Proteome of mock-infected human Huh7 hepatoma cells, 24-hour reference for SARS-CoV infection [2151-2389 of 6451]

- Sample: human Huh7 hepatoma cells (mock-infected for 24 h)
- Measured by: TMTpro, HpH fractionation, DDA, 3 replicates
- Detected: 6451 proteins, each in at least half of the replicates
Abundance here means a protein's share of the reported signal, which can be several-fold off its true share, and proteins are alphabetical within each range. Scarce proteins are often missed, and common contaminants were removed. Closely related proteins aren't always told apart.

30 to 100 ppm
AADAC (Arylacetamide deacetylase) [P22760]; AAMP (Angio-associated migratory cell protein) [Q13685]; ACOT7 (Cytosolic acyl coenzyme A thioester hydrolase) [O00154]; ACSS2 (Acetyl-coenzyme A synthetase, cytoplasmic) [Q9NR19]; ADAM10 (Disintegrin and metalloproteinase domain-containing protein 10) [O14672]; ADISSP (Adipose-secreted signaling protein) [Q9GZN8]; ADRM1 (Proteasomal ubiquitin receptor ADRM1) [Q16186]; AGXT (Alanine--glyoxylate aminotransferase) [P21549]; AKR7A2 (Aflatoxin B1 aldehyde reductase member 2) [O43488]; ALG1 (Chitobiosyldiphosphodolichol beta-mannosyltransferase) [Q9BT22]; AMT (Aminomethyltransferase, mitochondrial) [P48728]; ARFGAP2 (ADP-ribosylation factor GTPase-activating protein 2) [Q8N6H7]; ARFGAP3 (ADP-ribosylation factor GTPase-activating protein 3) [Q9NP61]; ARHGEF1 (Rho guanine nucleotide exchange factor 1) [Q92888]; ARID2 (AT-rich interactive domain-containing protein 2) [Q68CP9]; ARMC6 (Armadillo repeat-containing protein 6) [Q6NXE6]; ARMCX3 (Armadillo repeat-containing X-linked protein 3) [Q9UH62]; AS3MT (Arsenite methyltransferase) [Q9HBK9]; ATP5F1D (ATP synthase F(1) complex subunit delta, mitochondrial) [P30049]; ATP5F1E (ATP synthase F(1) complex subunit epsilon, mitochondrial) [P56381]; ATP5MK (ATP synthase F(0) complex subunit k, mitochondrial) [Q96IX5]; ATP6AP1 (V-type proton ATPase subunit S1) [Q15904]; ATP6V0D1 (V-type proton ATPase subunit d 1) [P61421]; ATPAF1 (ATP synthase mitochondrial F1 complex assembly factor 1) [Q5TC12]; ATXN2 (Ataxin-2) [Q99700].
BAG3 (BAG family molecular chaperone regulator 3) [O95817]; BCCIP (BRCA2 and CDKN1A-interacting protein) [Q9P287]; BCKDHA (2-oxoisovalerate dehydrogenase subunit alpha, mitochondrial) [P12694]; BCS1L (Mitochondrial chaperone BCS1) [Q9Y276]; BNIP1 (Vesicle transport protein SEC20) [Q12981]; BRD3 (Bromodomain-containing protein 3) [Q15059]; BRD4 (Bromodomain-containing protein 4) [O60885]; BZW2 (eIF5-mimic protein 1) [Q9Y6E2]; CAPZA2 (F-actin-capping protein subunit alpha-2) [P47755]; CARHSP1 (Calcium-regulated heat-stable protein 1) [Q9Y2V2]; CCDC50 (Coiled-coil domain-containing protein 50) [Q8IVM0]; CCS (Copper chaperone for superoxide dismutase) [O14618]; CDC23 (Cell division cycle protein 23 homolog) [Q9UJX2]; CDC42BPB (Serine/threonine-protein kinase MRCK beta) [Q9Y5S2]; CDC42EP1 (Cdc42 effector protein 1) [Q00587]; CES1 (Liver carboxylesterase 1) [P23141]; CGGBP1 (CGG triplet repeat-binding protein 1) [Q9UFW8]; CHD1L (Chromodomain-helicase-DNA-binding protein 1-like) [Q86WJ1]; CHMP4A (Charged multivesicular body protein 4a) [Q9BY43]; CLCC1 (Chloride channel CLIC-like protein 1) [Q96S66]; CLIP2 (CAP-Gly domain-containing linker protein 2) [Q9UDT6]; CLPTM1L (Lipid scramblase CLPTM1L) [Q96KA5]; COG1 (Conserved oligomeric Golgi complex subunit 1) [Q8WTW3]; COG8 (Conserved oligomeric Golgi complex subunit 8) [Q96MW5]; COIL (Coilin) [P38432].
CWC15 (Spliceosome-associated protein CWC15 homolog) [Q9P013]; CYP27A1 (Sterol 26-hydroxylase, mitochondrial) [Q02318]; DBR1 (Lariat debranching enzyme) [Q9UK59]; DDX39A (ATP-dependent RNA helicase DDX39A) [O00148]; DDX49 (Probable ATP-dependent RNA helicase DDX49) [Q9Y6V7]; DDX55 (ATP-dependent RNA helicase DDX55) [Q8NHQ9]; DENR (Density-regulated protein) [O43583]; DERA (Deoxyribose-phosphate aldolase) [Q9Y315]; DHRS4 (Dehydrogenase/reductase SDR family member 4) [Q9BTZ2]; DHTKD1 (2-oxoadipate dehydrogenase complex component E1) [Q96HY7]; DHX37 (Probable ATP-dependent RNA helicase DHX37) [Q8IY37]; DIMT1 (Dimethyladenosine transferase) [Q9UNQ2]; DNAAF5 (Dynein axonemal assembly factor 5) [Q86Y56]; DNAJC10 (DnaJ homolog subfamily C member 10) [Q8IXB1]; DOCK4 (Dedicator of cytokinesis protein 4) [Q8N1I0]; DPF2 (Zinc finger protein ubi-d4) [Q92785]; DSC2 (Desmocollin-2) [Q02487]; EDC3 (Enhancer of mRNA-decapping protein 3) [Q96F86]; EIF2AK2 (Interferon-induced, double-stranded RNA-activated protein kinase) [P19525]; EIF2B3 (Translation initiation factor eIF2B subunit gamma) [Q9NR50]; EIF2B5 (Translation initiation factor eIF2B subunit epsilon) [Q13144]; ERH (Enhancer of rudimentary homolog) [P84090]; ERLEC1 (Endoplasmic reticulum lectin 1) [Q96DZ1]; EXOC1 (Exocyst complex component 1) [Q9NV70]; EXOC7 (Exocyst complex component 7) [Q9UPT5].
EXOC8 (Exocyst complex component 8) [Q8IYI6]; EXOSC2 (Exosome complex component RRP4) [Q13868]; FABP3 (Fatty acid-binding protein, heart) [P05413]; FAM50A (Protein FAM50A) [Q14320]; FGL1 (Fibrinogen-like protein 1) [Q08830]; FIBP (Acidic fibroblast growth factor intracellular-binding protein) [O43427]; FKBP7 (Peptidyl-prolyl cis-trans isomerase FKBP7) [Q9Y680]; FNBP1L (Formin-binding protein 1-like) [Q5T0N5]; FRK (Tyrosine-protein kinase FRK) [P42685]; FUCA2 (Plasma alpha-L-fucosidase) [Q9BTY2]; GALNT1 (Polypeptide N-acetylgalactosaminyltransferase 1) [Q10472]; GBE1 (1,4-alpha-glucan-branching enzyme) [Q04446]; GCDH (Glutaryl-CoA dehydrogenase, mitochondrial) [Q92947]; GET3 (ATPase GET3) [O43681]; GGCT (Gamma-glutamylcyclotransferase) [O75223]; GMPPA (Mannose-1-phosphate guanylyltransferase regulatory subunit alpha) [Q96IJ6]; GOLPH3 (Golgi phosphoprotein 3) [Q9H4A6]; GRK2 (Beta-adrenergic receptor kinase 1) [P25098]; GRWD1 (Glutamate-rich WD repeat-containing protein 1) [Q9BQ67]; GTF3C2 (General transcription factor 3C polypeptide 2) [Q8WUA4]; H1-4 (Histone H1.4) [P10412]; HAGH (Hydroxyacylglutathione hydrolase, mitochondrial) [Q16775]; HDHD3 (Haloacid dehalogenase-like hydrolase domain-containing protein 3) [Q9BSH5]; HEATR3 (HEAT repeat-containing protein 3) [Q7Z4Q2]; HGD (Homogentisate 1,2-dioxygenase) [Q93099].
HINT2 (Adenosine 5'-monophosphoramidase HINT2) [Q9BX68]; IL1RAP (Interleukin-1 receptor accessory protein) [Q9NPH3]; IQGAP3 (Ras GTPase-activating-like protein IQGAP3) [Q86VI3]; ITGA5 (Integrin alpha-5) [P08648]; ITGB5 (Integrin beta-5) [P18084]; KDM5C (Lysine-specific demethylase 5C) [P41229]; KIAA2013 (Uncharacterized protein KIAA2013) [Q8IYS2]; KLC1 (Kinesin light chain 1) [Q07866]; KNOP1 (Lysine-rich nucleolar protein 1) [Q1ED39]; KYAT3 (Kynurenine--oxoglutarate transaminase 3) [Q6YP21]; LAMP2 (Lysosome-associated membrane glycoprotein 2) [P13473]; LCLAT1 (Lysocardiolipin acyltransferase 1) [Q6UWP7]; LEMD2 (LEM domain-containing protein 2) [Q8NC56]; LIG1 (DNA ligase 1) [P18858]; LIN7C (Protein lin-7 homolog C) [Q9NUP9]; LIPA (Lysosomal acid lipase/cholesteryl ester hydrolase) [P38571]; LSG1 (Large subunit GTPase 1 homolog) [Q9H089]; LSM2 (U6 snRNA-associated Sm-like protein LSm2) [Q9Y333]; LYRM4 (LYR motif-containing protein 4) [Q9HD34]; MAD1L1 (Mitotic spindle assembly checkpoint protein MAD1) [Q9Y6D9]; MAP2K2 (Dual specificity mitogen-activated protein kinase kinase 2) [P36507]; MFAP1 (Microfibrillar-associated protein 1) [P55081]; MGLL (Monoglyceride lipase) [Q99685]; MINPP1 (Multiple inositol polyphosphate phosphatase 1) [Q9UNW1]; MPC2 (Mitochondrial pyruvate carrier 2) [O95563].
MRPL13 (Large ribosomal subunit protein uL13m) [Q9BYD1]; MRPL20 (Large ribosomal subunit protein bL20m) [Q9BYC9]; MRPL48 (Large ribosomal subunit protein mL48) [Q96GC5]; MRPL9 (Large ribosomal subunit protein bL9m) [Q9BYD2]; MRRF (Ribosome-recycling factor, mitochondrial) [Q96E11]; MTA1 (Metastasis-associated protein MTA1) [Q13330]; MTPAP (Poly(A) RNA polymerase, mitochondrial) [Q9NVV4]; NAA10 (N-alpha-acetyltransferase 10) [P41227]; NARS2 (Asparaginyl-tRNA synthetase) [Q96I59]; NDRG3 (Protein NDRG3) [Q9UGV2]; NDUFA2 (NADH dehydrogenase [ubiquinone] 1 alpha subcomplex subunit 2) [O43678]; NDUFS7 (NADH dehydrogenase [ubiquinone] iron-sulfur protein 7, mitochondrial) [O75251]; NEDD8 (Ubiquitin-like protein NEDD8) [Q15843]; NEK9 (Serine/threonine-protein kinase Nek9) [Q8TD19]; NHLRC2 (NHL repeat-containing protein 2) [Q8NBF2]; NOB1 (RNA-binding protein NOB1) [Q9ULX3]; NOL10 (Nucleolar protein 10) [Q9BSC4]; NOP16 (Nucleolar protein 16) [Q9Y3C1]; NPC1 (NPC intracellular cholesterol transporter 1) [O15118]; NPC2 (NPC intracellular cholesterol transporter 2) [P61916]; NUP37 (Nucleoporin Nup37) [Q8NFH4]; ORC2 (Origin recognition complex subunit 2) [Q13416]; ORC5 (Origin recognition complex subunit 5) [O43913]; PACSIN3 (Protein kinase C and casein kinase substrate in neurons protein 3) [Q9UKS6]; PAIP1 (Polyadenylate-binding protein-interacting protein 1) [Q9H074].
PAM16 (Mitochondrial import inner membrane translocase subunit TIM16) [Q9Y3D7]; PARD6B (Partitioning defective 6 homolog beta) [Q9BYG5]; PCBD1 (Pterin-4-alpha-carbinolamine dehydratase) [P61457]; PCSK9 (Proprotein convertase subtilisin/kexin type 9) [Q8NBP7]; PDCD10 (Programmed cell death protein 10) [Q9BUL8]; PDK3 ([Pyruvate dehydrogenase (acetyl-transferring)] kinase isozyme 3, mitochondrial) [Q15120]; PEG10 (Retrotransposon-derived protein PEG10) [Q86TG7]; PELO (Protein pelota homolog) [Q9BRX2]; PHACTR4 (Phosphatase and actin regulator 4) [Q8IZ21]; PHC2 (Polyhomeotic-like protein 2) [Q8IXK0]; PLXNB1 (Plexin-B1) [O43157]; PLXND1 (Plexin-D1) [Q9Y4D7]; PMVK (Phosphomevalonate kinase) [Q15126]; POFUT2 (GDP-fucose protein O-fucosyltransferase 2) [Q9Y2G5]; POLR2C (DNA-directed RNA polymerase II subunit RPB3) [P19387]; PPCS (Phosphopantothenate--cysteine ligase) [Q9HAB8]; PPFIBP1 (Liprin-beta-1) [Q86W92]; PPHLN1 (Periphilin-1) [Q8NEY8]; PPP1R8 (Nuclear inhibitor of protein phosphatase 1) [Q12972]; PRCP (Lysosomal Pro-X carboxypeptidase) [P42785]; PRKAA1 (5'-AMP-activated protein kinase catalytic subunit alpha-1) [Q13131]; PRKRA (Interferon-inducible double-stranded RNA-dependent protein kinase activator A) [O75569]; PROS1 (Vitamin K-dependent protein S) [P07225]; PTP4A1 (Protein tyrosine phosphatase type IVA 1) [Q93096]; QKI (KH domain-containing RNA-binding protein QKI) [Q96PU8].
RAB8A (Ras-related protein Rab-8A) [P61006]; RARS2 (Probable arginine--tRNA ligase, mitochondrial) [Q5T160]; RBBP6 (E3 ubiquitin-protein ligase RBBP6) [Q7Z6E9]; RBM19 (Probable RNA-binding protein 19) [Q9Y4C8]; RBPJ (Recombining binding protein suppressor of hairless) [Q06330]; RMDN1 (Regulator of microtubule dynamics protein 1) [Q96DB5]; RMDN3 (Regulator of microtubule dynamics protein 3) [Q96TC7]; RMND5A (E3 ubiquitin-protein transferase RMND5A) [Q9H871]; RNF213 (E3 ubiquitin-protein ligase RNF213) [Q63HN8]; RPS27L (Ribosomal protein eS27-like) [Q71UM5]; RREB1 (Ras-responsive element-binding protein 1) [Q92766]; RRP1 (Ribosomal RNA processing protein 1 homolog A) [P56182]; S100A11 (Protein S100-A11) [P31949]; SCO1 (Protein SCO1 homolog, mitochondrial) [O75880]; SCYL1 (N-terminal kinase-like protein) [Q96KG9]; SEC11A (Signal peptidase complex catalytic subunit SEC11A) [P67812]; SEMA4G (Semaphorin-4G) [Q9NTN9]; SEPHS1 (Selenide, water dikinase 1) [P49903]; SEPTIN10 (Septin-10) [Q9P0V9]; SERPINB6 (Serpin B6) [P35237]; SF3A2 (Splicing factor 3A subunit 2) [Q15428]; SKIC3 (Superkiller complex protein 3) [Q6PGP7]; SLC1A5 (Neutral amino acid transporter B(0)) [Q15758]; SLC25A15 (Mitochondrial ornithine transporter 1) [Q9Y619]; SLC35B2 (Adenosine 3'-phospho 5'-phosphosulfate transporter 1) [Q8TB61].
SMARCD2 (SWI/SNF-related matrix-associated actin-dependent regulator of chromatin subfamily D member 2) [Q92925]; SNRPG (Small nuclear ribonucleoprotein G) [P62308]; SNX1 (Sorting nexin-1) [Q13596]; SNX27 (Sorting nexin-27) [Q96L92]; SNX3 (Sorting nexin-3) [O60493]; SNX4 (Sorting nexin-4) [O95219]; SRPK1 (SRSF protein kinase 1) [Q96SB4]; STX12 (Syntaxin-12) [Q86Y82]; SYNJ2BP (Synaptojanin-2-binding protein) [P57105]; TAF15 (TATA-binding protein-associated factor 2N) [Q92804]; TBC1D15 (TBC1 domain family member 15) [Q8TC07]; TBK1 (Serine/threonine-protein kinase TBK1) [Q9UHD2]; TBL2 (Transducin beta-like protein 2) [Q9Y4P3]; TCEA3 (Transcription elongation factor A protein 3) [O75764]; TFB2M (Dimethyladenosine transferase 2, mitochondrial) [Q9H5Q4]; TGOLN2 (Trans-Golgi network integral membrane protein 2) [O43493]; THOC6 (THO complex subunit 6) [Q86W42]; TKFC (Triokinase/FMN cyclase) [Q3LXA3]; TM9SF1 (Transmembrane 9 superfamily member 1) [O15321]; TMED7 (Transmembrane emp24 domain-containing protein 7) [Q9Y3B3]; TUBB6 (Tubulin beta-6 chain) [Q9BUF5]; TWF2 (Twinfilin-2) [Q6IBS0]; TXNDC17 (Thioredoxin domain-containing protein 17) [Q9BRA2]; UROD (Uroporphyrinogen decarboxylase) [P06132]; UTP4 (U3 small nucleolar RNA-associated protein 4 homolog) [Q969X6].
VAV2 (Guanine nucleotide exchange factor VAV2) [P52735]; VIRMA (Protein virilizer homolog) [Q69YN4]; WARS1 (Tryptophan--tRNA ligase, cytoplasmic) [P23381]; WASHC4 (WASH complex subunit 4) [Q2M389]; WDR11 (WD repeat-containing protein 11) [Q9BZH6]; WDR77 (Methylosome protein WDR77) [Q9BQA1]; WIZ (Protein Wiz) [O95785]; XRCC1 (DNA repair protein XRCC1) [P18887]; YES1 (Tyrosine-protein kinase Yes) [P07947]; ZC3H7A (Zinc finger CCCH domain-containing protein 7A) [Q8IWR0]; ZC3HAV1L (Zinc finger CCCH-type antiviral protein 1-like) [Q96H79]; ZCCHC8 (Zinc finger CCHC domain-containing protein 8) [Q6NZY4]; ZMYND8 (MYND-type zinc finger-containing chromatin reader ZMYND8) [Q9ULU4]; ZNF444 (Zinc finger protein 444) [Q8N0Y2].